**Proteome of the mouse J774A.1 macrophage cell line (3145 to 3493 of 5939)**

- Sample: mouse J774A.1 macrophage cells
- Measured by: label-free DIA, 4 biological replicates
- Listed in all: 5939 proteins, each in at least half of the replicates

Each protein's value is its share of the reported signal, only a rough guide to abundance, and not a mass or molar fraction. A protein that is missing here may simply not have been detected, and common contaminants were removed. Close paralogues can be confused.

Ccdc124: 19 ppm; Morc2a: 19 ppm; Clip1: 19 ppm; Nkap: 19 ppm; Actr1a: 19 ppm; Coq6: 19 ppm; Lrrc58: 19 ppm; Vps33a: 18 ppm; Mob4: 18 ppm; Ints11: 18 ppm; Syne3: 18 ppm; Ep300: 18 ppm; Shcbp1: 18 ppm; Phax: 18 ppm; Ap3m1: 18 ppm; Ints10: 18 ppm; Rnaseh2c: 18 ppm; Gins1: 18 ppm; Pgs1: 18 ppm; Pacc1: 18 ppm.
Camk1d: 18 ppm; Atf6b: 18 ppm; Poglut3: 18 ppm; Slc25a32: 18 ppm; Uvrag: 18 ppm; Atp6v1f: 18 ppm; Hs2st1: 18 ppm; Nelfb: 18 ppm; Faim: 18 ppm; Ints1: 18 ppm; Sh3glb2: 18 ppm; Paxbp1: 18 ppm; Timm10: 18 ppm, detected in 3 of 4; Fyttd1: 18 ppm; Clasp2: 18 ppm; Ncoa3: 18 ppm; Mcub: 18 ppm; Setd1a: 18 ppm; Pdpk1: 18 ppm; Ncaph2: 18 ppm.
Maoa: 18 ppm; Agpat1: 18 ppm; Ttf2: 18 ppm; Med15: 18 ppm; Riok2: 18 ppm; Nosip: 18 ppm; Rbm27: 18 ppm; Pef1: 18 ppm, detected in 3 of 4; Nlrx1: 18 ppm; Gtf3c2: 18 ppm; Fdft1: 18 ppm; Mrpl10: 18 ppm; Adprs: 18 ppm; Phf23: 18 ppm; Babam2: 18 ppm; Armc6: 18 ppm; Mrpl44: 18 ppm; Wdfy4: 18 ppm; Ppt2: 18 ppm; Atg3: 18 ppm.
Q3TQI7 (Splicing factor C9orf78 homolog): 18 ppm; Elf1: 18 ppm; Mknk1: 18 ppm; Erg28: 18 ppm; Ilvbl: 18 ppm; Asf1a: 18 ppm; Washc2: 18 ppm; Arfgef2: 18 ppm; Ap3m2/Ap3m1: 18 ppm; Wdr62: 18 ppm; Ppp4r3a: 18 ppm; Piezo1: 18 ppm; Abr: 18 ppm; Pcm1: 18 ppm; Cdc42bpb: 18 ppm; Slc4a7: 18 ppm; Tmem123: 17 ppm, detected in 3 of 4; Pag1: 17 ppm; Arid2: 17 ppm; Smyd5: 17 ppm.
Dcaf7: 17 ppm; Plxdc1: 17 ppm; Fgd3: 17 ppm; Nfyc: 17 ppm; Pi4k2a: 17 ppm; Prkcb: 17 ppm; Ncapd3: 17 ppm; Dnaaf10: 17 ppm; Mtnd5: 17 ppm; Nadk2: 17 ppm; Scaf8: 17 ppm; Cdc123: 17 ppm; Mindy1: 17 ppm; Ap3d1: 17 ppm; Sptan1: 17 ppm; Vps51: 17 ppm; Mrpl33: 17 ppm; Fam32a: 17 ppm; Polr2h: 17 ppm; Nbn: 17 ppm.
Nudt19: 17 ppm; Isoc2a: 17 ppm; Tmed1: 17 ppm; Ndufb7: 17 ppm; Gmpr: 17 ppm; Sco2: 17 ppm; Rab4b: 17 ppm; Scyl1: 17 ppm; Igf1: 17 ppm; Rap2c: 17 ppm; Aars2: 17 ppm; Rwdd4: 17 ppm; Ubr5: 17 ppm; Wdr75: 17 ppm; Ssu72: 17 ppm; Ythdf1: 17 ppm; Wapl: 17 ppm; Orc6: 17 ppm; Polr2g: 17 ppm; Usp47: 17 ppm.
Ube2j1: 17 ppm; Flot1: 17 ppm; Vps26b: 17 ppm; Cdk5rap3: 17 ppm; Tmem126b: 17 ppm; Akap10: 17 ppm; Limd2: 17 ppm; Znf22: 17 ppm; Ptpre: 17 ppm; Lat2: 17 ppm; Drap1: 17 ppm; Rprd2: 17 ppm; Cth: 17 ppm; Mrpl51: 17 ppm; Bpnt2: 17 ppm; Kdm3b: 17 ppm; Ints3: 17 ppm; Rab27a: 17 ppm; Nfyb: 17 ppm; Oas3: 17 ppm.
Abcb1b/Abcb1a: 17 ppm; Eml2: 17 ppm; Rnaseh2b: 17 ppm; Pald1: 17 ppm; Reep4: 17 ppm; Wdr48: 17 ppm; Acacb/Acaca: 17 ppm; Cdk9: 17 ppm; Nfya: 17 ppm; Zcrb1: 17 ppm; Cic: 17 ppm; Taf9: 17 ppm; Ifrd1: 17 ppm; Clasp1: 17 ppm; Snx15: 17 ppm; Erlec1: 17 ppm; Rhot2: 17 ppm; Helz2: 17 ppm; Mgst3: 17 ppm; Nars2: 17 ppm.
Mccc2: 17 ppm; Xrcc6: 17 ppm; Polr3f: 16 ppm; Pik3c3: 16 ppm; Usp4: 16 ppm; Card9: 16 ppm; Gosr1: 16 ppm; Ggcx: 16 ppm; Fcgr4: 16 ppm; Tyms: 16 ppm; Uba5: 16 ppm; Arsa: 16 ppm; Nsmce2: 16 ppm; Apobec1: 16 ppm; Yeats4: 16 ppm; Suv39h1: 16 ppm; Itch: 16 ppm; Cript: 16 ppm; Spart: 16 ppm; Hgh1: 16 ppm.
Cwc25: 16 ppm; Dnajb6: 16 ppm; Setd2: 16 ppm; Ube2c: 16 ppm; Speg: 16 ppm; Cenpa: 16 ppm; Parn: 16 ppm; Nelfa: 16 ppm; Dnajb12: 16 ppm; Parp2: 16 ppm; Rabl6: 16 ppm; Foxk1: 16 ppm; Nlrp3: 16 ppm; Pi4ka: 16 ppm; Q80WR5 (UPF0688 protein C1orf174 homolog): 16 ppm; Rdh13: 16 ppm; Dennd4c: 16 ppm; Q8VE95 (UPF0598 protein C8orf82 homolog): 16 ppm; Ppp1r11: 16 ppm; Thumpd3: 16 ppm.
Ubr2: 16 ppm; Fyn: 16 ppm; Exosc3: 16 ppm; Rhbdf2: 16 ppm; Sfr1: 16 ppm; Leng8: 16 ppm; Endog: 16 ppm; Tma16: 16 ppm; Epn1: 16 ppm; Elp2: 16 ppm; Exoc3: 16 ppm; Exosc7: 16 ppm; Oga: 16 ppm; Exoc4: 16 ppm; Limd1: 16 ppm; Ddx41: 16 ppm; Coa7: 16 ppm, detected in 3 of 4; Mrpl57: 16 ppm; Spryd4: 16 ppm; Arhgef6: 16 ppm.
Trmt5: 16 ppm; Cwf19l1: 16 ppm; Eral1: 16 ppm; Esyt2: 16 ppm; Trmt6: 16 ppm; Mocs3: 16 ppm; Glrx2: 16 ppm; Pip4k2c: 16 ppm; Mtif2: 16 ppm; Tk1: 16 ppm; Lpcat3: 16 ppm; Ccdc88b: 16 ppm; Micall2: 16 ppm; Gpr108: 16 ppm, detected in 3 of 4; Ube2o: 16 ppm; Ugdh: 16 ppm; Igsf6: 16 ppm; Ints6l: 16 ppm; Emilin2: 16 ppm; Rnf149: 16 ppm.
Sde2: 16 ppm; Maea: 16 ppm; Jagn1: 16 ppm; Usp25: 16 ppm; Uba6: 16 ppm; Zfx: 16 ppm; Sar1a: 16 ppm; Ccdc137: 16 ppm; Ano6: 16 ppm; Pik3cg: 16 ppm; Cd302: 16 ppm; Mccc1: 16 ppm; Ufsp2: 16 ppm; Gins4: 16 ppm; Ppme1: 16 ppm; Exoc1: 16 ppm; Anapc1: 16 ppm; Szrd1: 15 ppm, detected in 3 of 4; Ccdc12: 15 ppm; Znf598: 15 ppm.
Stx17: 15 ppm; Mphosph6: 15 ppm; Tigar: 15 ppm, detected in 3 of 4; Eogt: 15 ppm; Dennd4b: 15 ppm; Gtf3c1: 15 ppm; Iqsec1: 15 ppm; Slc38a1: 15 ppm; Stat5a/Stat5b: 15 ppm; Mrgbp: 15 ppm; Fam234a: 15 ppm; Rasal3: 15 ppm; Tmf1: 15 ppm; Fkbp9: 15 ppm; Xpot: 15 ppm; Knop1: 15 ppm; Git1: 15 ppm; Pbk: 15 ppm; Papola: 15 ppm; Tprkb: 15 ppm.
Yju2: 15 ppm; Nubp1: 15 ppm; Pimreg: 15 ppm; Slain2: 15 ppm, detected in 3 of 4; Dtd1: 15 ppm; Mief1: 15 ppm; Dctn4: 15 ppm; Phip: 15 ppm; Bad: 15 ppm; Selenos: 15 ppm; Rel: 15 ppm; Usp8: 15 ppm; Agap3: 15 ppm; Trappc12: 15 ppm; Rdh14: 15 ppm; Brd7: 15 ppm; Vars2: 15 ppm; Themis2: 15 ppm; Stard3nl: 15 ppm; Hdhd2: 15 ppm.
Lig3: 15 ppm; Gdi1: 15 ppm; Txndc9: 15 ppm; Abi3: 15 ppm; Ddx49: 15 ppm; Uprt: 15 ppm; Timm29: 15 ppm; Sfswap: 15 ppm; Eepd1: 15 ppm; Dhdh: 15 ppm; Ahcyl1: 15 ppm; Kif23: 15 ppm; Pole: 15 ppm; Tmtc3: 15 ppm; Acad10: 15 ppm; Zbtb8os: 15 ppm; Sbf1: 15 ppm; Snx4: 15 ppm; Nop9: 15 ppm; Micu1: 15 ppm.
Myh10: 15 ppm; Tgfbr2: 15 ppm; Hook3: 15 ppm; Eps15: 15 ppm; Rabgap1: 15 ppm; Cenpc: 15 ppm; Tor4a: 15 ppm; Ube2t: 15 ppm; Grhpr: 15 ppm; Cdk5: 15 ppm; Mical1: 15 ppm; Camk1: 15 ppm; Chst14: 15 ppm; Smdt1: 15 ppm; Irf2: 15 ppm; Chtf18: 15 ppm; Macrod1: 15 ppm; Cdc42ep4: 15 ppm, detected in 3 of 4; Otulinl: 15 ppm; Thap11: 15 ppm.
Ano10: 15 ppm; Qsox2: 14 ppm; Chp1: 14 ppm; Cnnm3: 14 ppm; Orc2: 14 ppm; Acsf2: 14 ppm; Coasy: 14 ppm; Arid1b: 14 ppm; Lmf1: 14 ppm.